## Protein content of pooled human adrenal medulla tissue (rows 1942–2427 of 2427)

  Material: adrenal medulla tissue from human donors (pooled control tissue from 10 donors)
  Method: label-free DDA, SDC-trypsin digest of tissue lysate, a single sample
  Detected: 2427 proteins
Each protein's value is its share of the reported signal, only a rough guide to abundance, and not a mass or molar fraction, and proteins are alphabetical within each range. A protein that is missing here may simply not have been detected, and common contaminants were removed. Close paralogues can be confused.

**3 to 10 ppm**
  ABCF3
  ABHD16A
  ABI1
  ACACA/ACACB
  ACAD10
  ACIN1
  ACSF3
  ACSS1
  ACTL6A
  ADD2
  ADK
  ADPGK
  ADRM1
  AFDN
  AFG3L2
  AGPAT1
  AIFM2
  AKT1
  ALDH16A1
  ALDH1A3
  ALDH5A1
  AMBP
  AMPD3
  AQP1
  ARAP1
  ARFGAP3
  ARHGAP17
  ARHGAP18
  ARL8A
  ARPC1A
  ARSA
  ATP5ME
  ATPAF1
  ATXN10
  BACC1
  BASP1
  BCCIP
  BCKDHA
  BCKDK
  C2
  C5
  C6orf120
  C8A
  CAPN5
  CARS2
  CASP1
  CD74
  CEND1
  CES2
  CFHR5
  CHCHD3
  CHCHD4
  CHERP
  CHORDC1
  CKAP5
  CKMT2
  CLASP2
  CLCC1
  CLIC2
  COG5
  COPS9
  COQ8A
  CPLX2
  CSTF2T
  CTNNBL1
  CUL1
  CUL5
  CYB5A
  DAD1
  DCAF11
  DCAF8
  DCTN3
  DCTN5
  DCXR
  DDI2
  DENR
  DIABLO
  DNAJC3
  DNASE2
  DOCK4
  DOCK7
  DPM1
  DUSP3
  EDC4
  EEA1
  EHD4
  EIF3H
  ELMOD2
  EMC3
  EML4
  ENPP4
  ERAP1
  ETHE1
  EXOC2
  EXOC3
  EXOC5
  EXOC7
  EXOG
  F10
  FAHD2A
  FBLL1
  FHL2
  FIS1
  FUNDC1
  FXYD6
  GAPVD1
  GATD1
  GBA1
  GBP1/GBP3
  GGA1
  GIGYF2
  GLUL
  GMDS
  GMPPA
  GNAI1
  GOLGB1
  GOLPH3
  GON7
  GPD2
  GPX4
  H1-10
  H6PD
  HGH1
  HIGD1A
  HMGN5
  HNMT
  HNRNPAB
  HSPB8
  HTATSF1
  HTRA2
  ICAM1
  IGF2R
  IGHD
  IGKV1-8/IGKV1-9/IGKV1-27
  IGKV3-11/IGKV3D-11
  ITGA5
  ITGA6
  ITGA7
  ITGB2
  KIAA1217
  KYAT3
  LBR
  LPCAT1
  LPCAT2
  LRPAP1
  LUC7L3
  MAIP1
  MAN2A1
  MAP2
  MAP2K4
  MARCKS
  MAT2A/MAT1A
  MCOLN1
  METAP2
  MINPP1
  MLYCD
  MOV10
  MOXD1
  MRC1
  MRC2
  MRI1
  MRPL37
  MRPL40
  MRPL45
  MRPS18B
  MRPS30
  MRPS7
  MRRF
  MTOR
  MTPAP
  MYCBP
  MYO1F/MYO1E
  MZB1
  NAAA
  NAGLU
  NDUFAF2
  NDUFB11
  NDUFS7
  NFIC
  NUBP1
  NUDT16
  NUDT21
  OCIAD2
  OGDHL
  OPLAH
  OXSM
  PALD1
  PBXIP1
  PCBD1
  PCBP3
  PCID2
  PDE12
  PDK1
  PECAM1
  PELP1
  PEX11B
  PHF5A
  PHKB
  PIGS
  PIP4P2
  PLEKHO2
  PLVAP
  PLXDC2
  PNN
  POFUT2
  POGLUT3
  POLR2B
  PQBP1
  PSIP1
  PSMA3
  PSMB1
  PTCD3
  PTGFRN
  PTPN11
  PTPRS/PTPRD
  PURB
  PYM1
  QNG1
  RAB32
  RAC2
  RAP1GAP
  RAP1GDS1
  RBM12
  RBM25
  RBM4
  RCC1
  RDH11
  RECQL
  REXO2
  RHOC
  RO60
  ROCK1
  RPIA
  RPRD1B
  RPS20
  RRAGA/RRAGB
  SAFB2/SAFB
  SARS2
  SDHC
  SEC16A
  SELENOM
  SELENOT
  SEPHS1
  SEPTIN8
  SF3A2
  SF3B2
  SH3GLB1
  SH3GLB2
  SHMT1
  SIRT2
  SIRT3
  SKIC2
  SKIC3
  SLC25A32
  SLC27A1
  SLCO2A1
  SMAD4
  SMARCC2
  SMYD5
  SNAPIN
  SNRNP40
  SNRPC
  SNRPD1
  SNTB2
  SNU13
  SNX12
  SNX27
  SPOCK3
  SPTBN2
  SRRM1
  SRRT
  SSR1
  STAM2
  SUB1
  SWAP70
  TAP1
  TAP2
  TBC1D4
  TBCA
  TBCB
  TBCEL
  TEX10
  TFCP2/UBP1
  THUMPD1
  TIMM10B
  TIMM29
  TIMM8A
  TIMP2
  TIPRL
  TMEM120A
  TMEM126A
  TMEM65
  TMOD3
  TMX4
  TNKS1BP1
  TNS3
  TOP2B
  TRA2A
  TRIM2
  TRIM56
  TTC38
  TUBGCP2
  TWF2
  UBA7
  UBE2G2
  UBE2I
  UBE2V2/UBE2V1
  UCHL3
  UNC13D
  VPS13C
  VPS18
  VPS28
  VPS33A
  VPS4A/FIGNL1
  VPS4B
  VPS53
  VWA5A
  WASHC4
  WDR5
  XRN2
  YIPF2
  ZZEF1

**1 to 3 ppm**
  AGFG1
  AHCYL2
  AIDA
  AK4
  ALG11
  ASL
  ATP5F1D
  ATPAF2
  BABAM1
  BOP1
  BROX
  CAPRIN1
  CCS
  CD36
  CD5L
  CDH11
  CERS2
  CFHR1
  CHMP2A
  CHMP7
  CIP2A
  CLPP
  COPS5
  CRYZL1
  CWC15
  CYRIB
  DEK
  DHX36
  DIP2B
  DNAJB11
  DPY19L1
  EIF2B1
  ENSA
  ERH
  FAM169A
  FBXO7
  FMR1
  GALNT16
  GGA2
  GJA1
  GLTP
  GMPR2
  GSDMD
  GSPT1/GSPT2
  HCFC1
  HEATR5B
  HSPA2
  IGHV4-59/IGHV4-38-2/IGHV4-4/…
  ITPR1
  KANK3
  LGALS3
  LPGAT1
  LRSAM1
  LSAMP
  LTBP1
  LUC7L2
  MAN1A2
  MAPT
  MEST
  MIEN1
  MMGT1
  MOB4
  MRPL4
  MRPL46
  NBAS
  NEMF
  NEU1
  NFASC
  NOVA2/NOVA1
  NRCAM
  NTPCR
  NUP62
  NUP88
  ODR4
  OGFOD2
  OXR1
  PDAP1
  PFDN6
  PFN2
  PIK3C3
  PLOD2
  PLSCR3
  POLDIP2
  PPFIBP2
  PPP1R14B
  PREPL
  PRPF31
  PRRC1
  PSPH
  PTK2
  QPCT
  RAB3GAP1
  RAD50
  RHOT1
  RPS15
  RTN1
  SAA4
  SCRN2
  SEC24B
  SEPTIN4
  SERPINB7
  SERPINE2
  SHFL
  SLC9A1
  SLC9A9
  SLMAP
  SMU1
  SNRPA
  SNRPB2
  SPOCK2
  SPRYD4
  SQSTM1
  SRP19
  SRSF10
  STIM1
  STRN3
  SYPL1
  THOC2
  THOP1
  TJP1
  TM9SF1
  TRAPPC10
  TRIM32
  TTLL12
  UBAP2L
  UBE2H
  UNG
  USP39
  VARS2
  VPS16
  VPS45
  WBP2
  WDR12
  XPOT
  YES1
  YLPM1
  ZC3HAV1
  ZNF326

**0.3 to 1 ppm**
  DCAF7
  DGUOK
  ELP2
  EPM2AIP1
  GEMIN5
  GOLGA2
  MAP6
  MRPL17
  MRPS23
  MT-ATP8
  NAPG
  OCRL
  OSGEP
  PCBD2
  PRUNE1
  PTER
  RHBDD2
  SMARCA5/SMARCA1
  STAB1
  SUMF2
  TAPBP
  TIMM9
  TRAPPC4
  TXLNA

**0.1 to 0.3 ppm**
  ACOX2
  HMOX2